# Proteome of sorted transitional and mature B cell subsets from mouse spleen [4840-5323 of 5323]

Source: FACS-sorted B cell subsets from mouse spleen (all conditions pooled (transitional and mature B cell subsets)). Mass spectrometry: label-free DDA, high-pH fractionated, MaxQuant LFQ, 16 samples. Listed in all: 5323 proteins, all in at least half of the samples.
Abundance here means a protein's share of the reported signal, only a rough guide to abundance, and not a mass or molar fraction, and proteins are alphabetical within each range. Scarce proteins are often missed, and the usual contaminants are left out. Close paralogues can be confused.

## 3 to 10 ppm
symbol	protein
Abhd17a	Alpha/beta hydrolase domain-containing protein 17A
Akt1s1	Proline-rich AKT1 substrate 1
Alg12	Dol-P-Man:Man(7)GlcNAc(2)-PP-Dol alpha-1,6-mannosyltransferase
Ap3m2	AP-3 complex subunit mu-2
Arid3b	AT-rich interactive domain-containing protein 3B
Arrdc1	Arrestin domain-containing protein 1
Ascc1	Activating signal cointegrator 1 complex subunit 1
Ascc2	Activating signal cointegrator 1 complex subunit 2
B3GNT2	N-acetyllactosaminide beta-1,3-N-acetylglucosaminyltransferase 2
Bag4	BAG family molecular chaperone regulator 4
Bcl11a	BCL11 transcription factor A
Birc2	Baculoviral IAP repeat-containing protein 2
Bloc1s3	Biogenesis of lysosome-related organelles complex 1 subunit 3
Brf1	Transcription factor IIIB 90 kDa subunit
Bst1	ADP-ribosyl cyclase/cyclic ADP-ribose hydrolase 2
C1galt1c1	C1GALT1-specific chaperone 1
Casp9	Caspase-9
Cbx4	E3 SUMO-protein ligase CBX4
Cdc26	Anaphase-promoting complex subunit CDC26
Cenpu	Centromere protein U
Clu	Clusterin
Coa6	Cytochrome c oxidase assembly factor 6 homolog
Creg1	Protein CREG1
Csrp2	Cysteine and glycine-rich protein 2
Cuedc2	CUE domain-containing protein 2
Daglb	Diacylglycerol lipase-beta
Ddx19b	RNA helicase
Dhps	Deoxyhypusine synthase
Dhx33	ATP-dependent RNA helicase DHX33
Dnajb12	DnaJ homolog subfamily B member 12
Dnajc19	Mitochondrial import inner membrane translocase subunit TIM14
Dnph1	5-hydroxymethyl-dUMP N-hydrolase
Eef2k	Eukaryotic elongation factor 2 kinase
Elmod2	ELMO domain-containing protein 2
Entpd1	Ectonucleoside triphosphate diphosphohydrolase 1
Eri1	3'-5' exoribonuclease 1
Fah	Fumarylacetoacetase
Fcho2	F-BAR domain only protein 2
Fgg	Fibrinogen gamma chain
Galnt12	Polypeptide N-acetylgalactosaminyltransferase 12
Gdap2	Ganglioside-induced differentiation-associated protein 2
Gimap6	GTPase IMAP family member 6
Gon4l	GON-4-like protein
Gps2	G protein pathway suppressor 2
Gse1	Genetic suppressor element 1
Gxylt1	Glucoside xylosyltransferase 1
H2-T23	H-2 class I histocompatibility antigen, D-37 alpha chain
Herpud1	Homocysteine-responsive endoplasmic reticulum-resident ubiquitin-like domain member 1 protein
Hgsnat	Heparan-alpha-glucosaminide N-acetyltransferase
Hmces	Abasic site processing protein HMCES
Il21r	Interleukin-21 receptor
Inf2	Inverted formin-2
Iqcb1	IQ calmodulin-binding motif-containing protein 1
Irak2	Interleukin-1 receptor-associated kinase-like 2
Itfg1	T-cell immunomodulatory protein
Jarid2	Protein Jumonji
Jund	Transcription factor JunD
Kansl2	KAT8 regulatory NSL complex subunit 2
Kcmf1	E3 ubiquitin-protein ligase KCMF1
Kif4	Chromosome-associated kinesin KIF4
Ltb	Lymphotoxin-beta
Map3k2	Mitogen-activated protein kinase kinase kinase 2
Map7d1	MAP7 domain-containing protein 1
Med30	Mediator of RNA polymerase II transcription subunit 30
Mgat2	Alpha-1,6-mannosyl-glycoprotein 2-beta-N-acetylglucosaminyltransferase
Mindy1	Ubiquitin carboxyl-terminal hydrolase MINDY-1
Mkrn2	E3 ubiquitin-protein ligase makorin-2
Mlxip	MLX-interacting protein
Mrps14	Small ribosomal subunit protein uS14m
Mrs2	Magnesium transporter MRS2 homolog, mitochondrial
Msl3	MSL complex subunit 3
Mtg1	Mitochondrial ribosome-associated GTPase 1
Mtmr2	Phosphatidylinositol-3,5-bisphosphate 3-phosphatase MTMR2
Myo1f	Unconventional myosin-If
Nabp2	SOSS complex subunit B1
Nadsyn1	Glutamine-dependent NAD(+) synthetase
Nckipsd	NCK-interacting protein with SH3 domain
Nkap	NF-kappa-B-activating protein
Nlrx1	NLR family member X1
Nme4	Nucleoside diphosphate kinase, mitochondrial
Noa1	Nitric oxide-associated protein 1
Nopchap1	NOP protein chaperone 1
Nrbf2	Nuclear receptor-binding factor 2
Nubpl	Iron-sulfur cluster transfer protein NUBPL
Nufip2	FMR1-interacting protein NUFIP2
Otud6b	Deubiquitinase OTUD6B
Papolg	Poly(A) polymerase gamma
Pcmtd1	Protein-L-isoaspartate O-methyltransferase domain-containing protein 1
Pibf1	Progesterone immunomodulatory binding factor 1
Pik3c2a	Phosphatidylinositol 4-phosphate 3-kinase C2 domain-containing subunit alpha
Pitpnc1	Cytoplasmic phosphatidylinositol transfer protein 1
Plaat3	Phospholipase A and acyltransferase 3
Pms2	Mismatch repair endonuclease PMS2
Pnpla8	Calcium-independent phospholipase A2-gamma
Ppm1e	Protein phosphatase 1E
Ppm1m	Protein phosphatase 1M
Ppp2r2d	Serine/threonine-protein phosphatase 2A 55 kDa regulatory subunit B delta isoform
Ppt1	Palmitoyl-protein thioesterase 1
Prmt6	Protein arginine N-methyltransferase 6
Psen2	Presenilin-2
Ptpmt1	Phosphatidylglycerophosphatase and protein-tyrosine phosphatase 1
Ptpn12	Tyrosine-protein phosphatase non-receptor type 12
Ptpn9	Tyrosine-protein phosphatase non-receptor type 9
Pttg1ip	Pituitary tumor-transforming gene 1 protein-interacting protein
Rabgap1l	Rab GTPase-activating protein 1-like
Rasgrp3	RAS, guanyl releasing protein 3
Rcn1	Reticulocalbin-1
Rere	Arginine-glutamic acid dipeptide repeats protein
Rnf14	E3 ubiquitin-protein ligase RNF14
Rnf214	RING finger protein 214
Rpusd3	Mitochondrial mRNA pseudouridine synthase Rpusd3
Rufy2	RUN and FYVE domain-containing protein 2
Rwdd4	RWD domain-containing protein 4
Sdf4	45 kDa calcium-binding protein
Sergef	Secretion-regulating guanine nucleotide exchange factor
Sinhcaf	SIN3-HDAC complex-associated factor
Sirt5	NAD-dependent protein deacylase sirtuin-5, mitochondrial
Slamf7	SLAM family member 7
Slc25a15	Mitochondrial ornithine transporter 1
Slc9a1	Sodium/hydrogen exchanger 1
Snx18	Sorting nexin-18
Srgap2	SLIT-ROBO Rho GTPase-activating protein 2
St14	Suppressor of tumorigenicity 14 protein homolog
Stard3nl	STARD3 N-terminal-like protein
Stk11	Serine/threonine-protein kinase STK11
Stxbp5	Syntaxin-binding protein 5
Tbc1d20	TBC1 domain family member 20
Tcp11l2	T-complex protein 11-like protein 2
Tefm	Transcription elongation factor, mitochondrial
Tespa1	Protein TESPA1
Tmem222	Transmembrane protein 222
Topbp1	DNA topoisomerase 2-binding protein 1
Traf3ip2	E3 ubiquitin ligase TRAF3IP2
Trim27	Zinc finger protein RFP
Trub1	Pseudouridylate synthase TRUB1
Tspan14	Tetraspanin-14
Tubgcp6	Gamma-tubulin complex component 6
Ube3b	Ubiquitin-protein ligase E3B
Ubl3	Ubiquitin-like protein 3
Ubr3	E3 ubiquitin-protein ligase UBR3
Ugcg	Ceramide glucosyltransferase
Uri1	Unconventional prefoldin RPB5 interactor
Usp36	Ubiquitin carboxyl-terminal hydrolase 36
Vcf1	VCP nuclear cofactor family member 1
Wdfy2	WD repeat and FYVE domain-containing protein 2
Wdr41	WD repeat-containing protein 41
Xaf1	XIAP-associated factor 1
Xpa	DNA repair protein complementing XP-A cells homolog
Zbtb33	Transcriptional regulator Kaiso
Zc3h12a	Endoribonuclease ZC3H12A
Zfp36l1	mRNA decay activator protein ZFP36L1
Znf48	Zinc finger protein 48
Znf511	Zinc finger protein 511
Znf687	Zinc finger protein 687
Znf746	Zinc finger protein 746

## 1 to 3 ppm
symbol	protein
Aars2	Alanine--tRNA ligase, mitochondrial
Abcc4	ATP-binding cassette sub-family C member 4
Aff1	AF4/FMR2 family member 1
Afg1l	AFG1-like ATPase
Alpl	Alkaline phosphatase, tissue-nonspecific isozyme
Ambra1	Activating molecule in BECN1-regulated autophagy protein 1
Amfr	E3 ubiquitin-protein ligase AMFR
Ankib1	Ankyrin repeat and IBR domain-containing protein 1
Ankrd54	Ankyrin repeat domain-containing protein 54
Anks1a	Ankyrin repeat and SAM domain-containing protein 1A
Ap4b1	AP-4 complex subunit beta-1
Ap4e1	AP-4 complex subunit epsilon-1
Ap4s1	AP-4 complex subunit sigma-1
Aph1a	Gamma-secretase subunit APH-1A
Apobec1	C->U-editing enzyme APOBEC-1
Arap2	Arf-GAP with Rho-GAP domain, ANK repeat and PH domain-containing protein 2
Arel1	Apoptosis-resistant E3 ubiquitin protein ligase 1
Arg1	Arginase-1
Arl6ip4	ADP-ribosylation factor-like protein 6-interacting protein 4
Asb3	Ankyrin repeat and SOCS box protein 3
Atf2	Cyclic AMP-dependent transcription factor ATF-2
Atg12	Ubiquitin-like protein ATG12
Atxn1l	Ataxin-1-like
Aven	Cell death regulator Aven
B3galt6	Beta-1,3-galactosyltransferase 6
B4galt1	Beta-1,4-galactosyltransferase 1
Bnip2	BCL2/adenovirus E1B 19 kDa protein-interacting protein 2
Bnip3l	BCL2/adenovirus E1B 19 kDa protein-interacting protein 3-like
Bpnt2	Golgi-resident adenosine 3',5'-bisphosphate 3'-phosphatase
Braf	Serine/threonine-protein kinase B-raf
Btrc	F-box/WD repeat-containing protein 1A
C2cd3	C2 domain-containing protein 3
C3	Complement C3
Cacul1	CDK2-associated and cullin domain-containing protein 1
Cbx6	Chromobox protein homolog 6
Ccdc174	Coiled-coil domain-containing protein 174
Ccdc69	Coiled-coil domain-containing protein 69
Cdc37l1	Hsp90 co-chaperone Cdc37-like 1
Cdpf1	Cysteine-rich DPF motif domain-containing protein 1
Ceacam2	Cell adhesion molecule CEACAM2
Cenpi	Centromere protein I
Cenpp	Centromere protein P
Cenpq	Centromere protein Q
Cenpt	Centromere protein T
Cep78	Centrosomal protein of 78 kDa
Cep95	Centrosomal protein of 95 kDa
Cers5	Ceramide synthase 5
Chtf18	Chromosome transmission fidelity protein 18 homolog
Ciao2a	Cytosolic iron-sulfur assembly component 2A
Cib1	Calcium and integrin-binding protein 1
Cln5	Bis(monoacylglycero)phosphate synthase CLN5
Clpb	Mitochondrial disaggregase
Coq8b	Atypical kinase COQ8B, mitochondrial
Cox11	Cytochrome c oxidase assembly protein COX11, mitochondrial
Cox16	Cytochrome c oxidase assembly protein COX16 homolog, mitochondrial
Cradd	Death domain-containing protein CRADD
Crlf2	Cytokine receptor-like factor 2
Cux1	Protein CASP
Cyp51a1	Lanosterol 14-alpha demethylase
D3Ertd751e	UPF0462 protein C4orf33 homolog
Ddb2	DNA damage-binding protein 2
Dennd11	DENN domain-containing protein 11
Dennd1a	DENN domain-containing protein 1A
Dmac2l	ATP synthase subunit s, mitochondrial
Dnajc21	DnaJ homolog subfamily C member 21
Dnase2	Deoxyribonuclease-2-alpha
Dolpp1	Dolichyldiphosphatase 1
Dpagt1	UDP-N-acetylglucosamine--dolichyl-phosphate N-acetylglucosaminephosphotransferase
Dph6	Diphthine--ammonia ligase
Dvl2	Segment polarity protein dishevelled homolog DVL-2
Dym	Dymeclin
Edem3	ER degradation-enhancing alpha-mannosidase-like protein 3
Eif2ak3	Eukaryotic translation initiation factor 2-alpha kinase 3
Elk4	ETS domain-containing protein Elk-4
Enpp1	Ectonucleotide pyrophosphatase/phosphodiesterase family member 1
Epc2	Enhancer of polycomb homolog 2
Etv6	Transcription factor ETV6
F8a1	40-kDa huntingtin-associated protein
Fam76a	Protein FAM76A
Fbxo28	F-box only protein 28
Fcgrt	IgG receptor FcRn large subunit p51
Flywch1	FLYWCH-type zinc finger-containing protein 1
Foxn3	Forkhead box protein N3
Foxp4	Forkhead box protein P4
Galns	N-acetylgalactosamine-6-sulfatase
Gde1	Glycerophosphodiester phosphodiesterase 1
Gemin2	Gem-associated protein 2
Ggact	Gamma-glutamylaminecyclotransferase
Glcci1	Glucocorticoid-induced transcript 1 protein
Gnaq	Guanine nucleotide-binding protein G(q) subunit alpha
Gpatch4	G patch domain-containing protein 4
Gpr107	Protein GPR107
Gpsm1	G-protein-signaling modulator 1
Gsdma/Gsdma2	Gasdermin-A
Hace1	E3 ubiquitin-protein ligase HACE1
Haus2	HAUS augmin-like complex subunit 2
Haus4	HAUS augmin-like complex subunit 4
Haus7	HAUS augmin-like complex subunit 7
Hcfc2	Host cell factor 2
Hdac4	Histone deacetylase 4
Helz	Probable helicase with zinc finger domain
Hemk2	Methyltransferase HEMK2
Hif1an	Hypoxia-inducible factor 1-alpha inhibitor
Hmgcs1	Hydroxymethylglutaryl-CoA synthase, cytoplasmic
Hsd17b7	3-keto-steroid reductase/17-beta-hydroxysteroid dehydrogenase 7
Icmt	Protein-S-isoprenylcysteine O-methyltransferase
Idnk	Probable gluconokinase
Ifrd1	Interferon-related developmental regulator 1
Ift140	Intraflagellar transport protein 140 homolog
Ighmbp2	DNA-binding protein SMUBP-2
Immt	MICOS complex subunit Mic60
Ino80b	INO80 complex subunit B
Ino80d	INO80 complex subunit D
Ireb2	Iron-responsive element-binding protein 2
Isoc2b	Isochorismatase domain-containing protein 2B
Kctd10	BTB/POZ domain-containing adapter for CUL3-mediated RhoA degradation protein 3
Kdm4a	Lysine-specific demethylase 4A
Kidins220	Kinase D-interacting substrate of 220 kDa
Klf3	Krueppel-like factor 3
Lin9	Protein lin-9 homolog
Lrrc14	Leucine-rich repeat-containing protein 14
Lrrc41	Leucine-rich repeat-containing protein 41
Lsm1	U6 snRNA-associated Sm-like protein LSm1
Ltv1	Protein LTV1 homolog
Macir	Macrophage immunometabolism regulator
Mad2l1bp	MAD2L1-binding protein
Maf1	Repressor of RNA polymerase III transcription MAF1 homolog
Man1b1	Endoplasmic reticulum mannosyl-oligosaccharide 1,2-alpha-mannosidase
Manba	Beta-mannosidase
Mapk11	Mitogen-activated protein kinase 11
Mapk7	Mitogen-activated protein kinase 7
Mapk8	Mitogen-activated protein kinase 8
Mapkapk3	MAP kinase-activated protein kinase 3
Marf1	Meiosis regulator and mRNA stability factor 1
Mast3	Microtubule-associated serine/threonine-protein kinase 3
Matk	Megakaryocyte-associated tyrosine-protein kinase
Mbnl3	Muscleblind-like protein 3
Mctp2	Multiple C2 and transmembrane domain-containing protein 2
Med22	Mediator of RNA polymerase II transcription subunit 22
Med31	Mediator of RNA polymerase II transcription subunit 31
Mlf2	Myeloid leukemia factor 2
Mllt3	Protein AF-9
Mlx	Max-like protein X
Mocs1	Molybdenum cofactor biosynthesis protein 1
Morf4l2	Mortality factor 4-like protein 2
Mppe1	Metallophosphoesterase 1
Mprip	Myosin phosphatase Rho-interacting protein
Mrpl51	Large ribosomal subunit protein mL51
Mto1	5-taurinomethyluridine-[tRNA] synthase subunit MTO1, mitochondrial
Mus81	Structure-specific endonuclease subunit MUS81
Mysm1	Deubiquitinase MYSM1
Mzt2	Mitotic-spindle organizing protein 2
Nab1	NGFI-A-binding protein 1
Nadk	NAD kinase
Nagpa	N-acetylglucosamine-1-phosphodiester alpha-N-acetylglucosaminidase
Natd1	Protein NATD1
Ndufv3	NADH dehydrogenase [ubiquinone] flavoprotein 3, mitochondrial
Necap1	Adaptin ear-binding coat-associated protein 1
Nfic	Nuclear factor 1 C-type
Nfkbid	NF-kappa-B inhibitor delta
Nfx1	Transcriptional repressor NF-X1
Nmnat1	Nicotinamide/nicotinic acid mononucleotide adenylyltransferase 1
Ntaq1	Protein N-terminal glutamine amidohydrolase
Nudt18	8-oxo-dGDP phosphatase NUDT18
Nudt4/Nudt11/Nudt10	Diphosphoinositol polyphosphate phosphohydrolase 2
Nudt7	Peroxisomal coenzyme A diphosphatase NUDT7
Ofd1	Centriole and centriolar satellite protein OFD1
Patz1	POZ (BTB) and AT hook-containing zinc finger 1
Pbxip1	Pre-B-cell leukemia transcription factor-interacting protein 1
Pced1b	PC-esterase domain-containing protein 1B
Pdp2	[Pyruvate dehydrogenase [acetyl-transferring]]-phosphatase 2, mitochondrial
Pfn2	Profilin-2
Phkb	Phosphorylase b kinase regulatory subunit beta
Phospho2	Pyridoxal phosphate phosphatase PHOSPHO2
Pigb	GPI alpha-1,2-mannosyltransferase 3
Pigx	GPI alpha-1,4-mannosyltransferase I, stabilizing subunit
Pinx1	PIN2/TERF1-interacting telomerase inhibitor 1
Pitpnm2	Membrane-associated phosphatidylinositol transfer protein 2
Pknox1	Homeobox protein PKNOX1
Pla2g15	Lysosomal phospholipase A and acyltransferase
Pld3	5'-3' exonuclease PLD3
Pms1	PMS1 homolog 1, mismatch repair system component
Pmvk	Phosphomevalonate kinase
Pnkd	Probable thioesterase PNKD
Pnpla6	Patatin-like phospholipase domain-containing protein 6
Polr1h	DNA-directed RNA polymerase I subunit RPA12
Polr3e	DNA-directed RNA polymerase III subunit RPC5
Pphln1	Periphilin-1
Prkx	cAMP-dependent protein kinase catalytic subunit PRKX
Ptar1	Protein prenyltransferase alpha subunit repeat containing 1
Ptcd1	Pentatricopeptide repeat-containing protein 1, mitochondrial
Q5XFZ0	UPF0711 protein C18orf21 homolog
Q8BGC1	UPF0489 protein C5orf22 homolog
Q9CRW3	UPF0538 protein C2orf76 homolog
Rab28	Ras-related protein Rab-28
Rab31	Ras-related protein Rab-31
Rabggtb	Geranylgeranyl transferase type-2 subunit beta
Rabl3	Rab-like protein 3
Rb1cc1	RB1-inducible coiled-coil protein 1
Rbm15b	Putative RNA-binding protein 15B
Rbmx2	RNA-binding motif protein, X-linked 2
Rbsn	Rabenosyn-5
Rcbtb1	RCC1 and BTB domain-containing protein 1
Rcbtb2	RCC1 and BTB domain-containing protein 2
Rcc1l	RCC1-like G exchanging factor-like protein
Rce1	CAAX prenyl protease 2
Relch	RAB11-binding protein RELCH
Resf1	Retroelement silencing factor 1
Retreg2	Reticulophagy regulator 2
Rfx7	DNA-binding protein RFX7
Rgs18	Regulator of G-protein signaling 18
Ric1	Guanine nucleotide exchange factor subunit RIC1
Riok3	Serine/threonine-protein kinase RIO3
Rnase6	Ribonuclease K6
Rnaseh1	Ribonuclease H1
Rnaset2b/Rnaset2a	Ribonuclease T2-B
Rnf170	E3 ubiquitin-protein ligase RNF170
Rnf216	E3 ubiquitin-protein ligase RNF216
Rnf220	E3 ubiquitin-protein ligase Rnf220
Samd1	Sterile alpha motif domain-containing protein 1
Scimp	SLP adapter and CSK-interacting membrane protein
Sco2	Protein SCO2 homolog, mitochondrial
Sdhaf2	Succinate dehydrogenase assembly factor 2, mitochondrial
Serhl	Serine hydrolase-like protein
Sgsh	Heparan N-sulfatase
Sh3pxd2a	SH3 and PX domain-containing protein 2A
Shprh	E3 ubiquitin-protein ligase SHPRH
Sigirr	Single Ig IL-1-related receptor
Sigmar1	Sigma non-opioid intracellular receptor 1
Sik3	Serine/threonine-protein kinase SIK3
Slamf1	Signaling lymphocytic activation molecule
Slc25a45	Solute carrier family 25 member 45
Slc27a1	Long-chain fatty acid transport protein 1
Slc29a1	Equilibrative nucleoside transporter 1
Slc33a1	Acetyl-coenzyme A transporter 1
Slc35b1	Solute carrier family 35 member B1
Slc35b2	Adenosine 3'-phospho 5'-phosphosulfate transporter 1
Slc35e1	Solute carrier family 35 member E1
Slc38a1	Sodium-coupled neutral amino acid symporter 1
Slc38a10	Solute carrier family 38 member 10
Slc4a2	Anion exchange protein 2
Slc4a7	Sodium bicarbonate cotransporter 3
Slc66a3	Solute carrier family 66 member 3
Slc7a5	Large neutral amino acids transporter small subunit 1
Slc9a6	Sodium/hydrogen exchanger 6
Slx4	Structure-specific endonuclease subunit SLX4
Smn1	Survival motor neuron protein
Snx25	Sorting nexin-25
Sp4	Transcription factor Sp4
Spata13	Spermatogenesis-associated protein 13
Spata6	Spermatogenesis-associated protein 6
Spns1	Protein spinster homolog 1
St3gal1	CMP-N-acetylneuraminate-beta-galactosamide-alpha-2,3-sialyltransferase 1
Stk38l	Serine/threonine-protein kinase 38-like
Stom	Stomatin
Strada	STE20-related kinase adapter protein alpha
Sumf2	Inactive C-alpha-formylglycine-generating enzyme 2
Szt2	KICSTOR complex protein SZT2
Taf11	Transcription initiation factor TFIID subunit 11
Taf12	Transcription initiation factor TFIID subunit 12
Taok2	Serine/threonine-protein kinase TAO2
Tarbp2	RISC-loading complex subunit TARBP2
Tbc1d14	TBC1 domain family member 14
Tbc1d25	TBC1 domain family member 25
Tbrg1	Transforming growth factor beta regulator 1
Telo2	Telomere length regulation protein TEL2 homolog
Tgm2	Protein-glutamine gamma-glutamyltransferase 2
Thap1	THAP domain-containing protein 1
Them4	Acyl-coenzyme A thioesterase THEM4
Timeless	Protein timeless homolog
Timmdc1	Complex I assembly factor TIMMDC1, mitochondrial
Tmc6	Transmembrane channel-like protein 6
Tmem245	Transmembrane protein 245
Tmem260	Protein O-mannosyl-transferase TMEM260
Tnk2	Activated CDC42 kinase 1
Tnrc6b	Trinucleotide repeat-containing gene 6B protein
Top3a	DNA topoisomerase 3-alpha
Tor1aip2	Torsin-1A-interacting protein 2
Tpst1	Protein-tyrosine sulfotransferase 1
Trappc14	Trafficking protein particle complex subunit 14
Triobp	TRIO and F-actin-binding protein
Trmt10a	tRNA methyltransferase 10 homolog A
Tsen2	tRNA-splicing endonuclease subunit Sen2
Ttc14	Tetratricopeptide repeat protein 14
Ttc39b	Tetratricopeptide repeat protein 39B
Txnip	Thioredoxin-interacting protein
Tyw5	tRNA wybutosine-synthesizing protein 5
Ube2g2	Ubiquitin-conjugating enzyme E2 G2
Ubl7	Ubiquitin-like protein 7
Ugdh	UDP-glucose 6-dehydrogenase
Usp12	Ubiquitin carboxyl-terminal hydrolase 12
Utrn	Utrophin
Vmp1	Vacuole membrane protein 1
Vps26b	Vacuolar protein sorting-associated protein 26B
Wdr45	WD repeat domain phosphoinositide-interacting protein 4
Wdr47	WD repeat-containing protein 47
Zc3h7a	Zinc finger CCCH type containing 7 A
Zcchc7	Zinc finger CCHC domain-containing protein 7
Zcrb1	Zinc finger CCHC-type and RNA-binding motif-containing protein 1
Zdhhc5	Palmitoyltransferase ZDHHC5
Zfyve1	Zinc finger FYVE domain-containing protein 1
Zfyve19	Abscission/NoCut checkpoint regulator
Znf24	Zinc finger protein 24
Znf281	Zinc finger protein 281
Znf330	Zinc finger protein 330
Znf385a	Zinc finger protein 385A
Znf639	Zinc finger protein 639
Znf652	Zinc finger protein 652
Zswim8	Zinc finger SWIM domain-containing protein 8
Zwint	Outer kinetochore KNL1 complex subunit ZWINT

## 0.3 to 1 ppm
symbol	protein name
Acad11	Acyl-CoA dehydrogenase family member 11
Ddx28	Probable ATP-dependent RNA helicase DDX28
Eif1b	Eukaryotic translation initiation factor 1b
Hbp1	HMG box-containing protein 1
Kdm7a	Lysine-specific demethylase 7A
Kmt5a	N-lysine methyltransferase KMT5A
Kptn	KICSTOR complex protein kaptin
Lsm14b	Protein LSM14 homolog B
Map3k8	Mitogen-activated protein kinase kinase kinase 8
Mrtfa	Myocardin-related transcription factor A
Nr1h2/Nr1h3	Oxysterols receptor LXR-beta
Nthl1	Endonuclease III-like protein 1
Rgl2	Ral guanine nucleotide dissociation stimulator-like 2
Rit1	GTP-binding protein Rit1
Rogdi	Protein rogdi homolog
Sf3b5	Splicing factor 3B subunit 5
Spryd3	SPRY domain containing 3
Zdhhc21	Palmitoyltransferase ZDHHC21
Znf146	Zinc finger protein OZF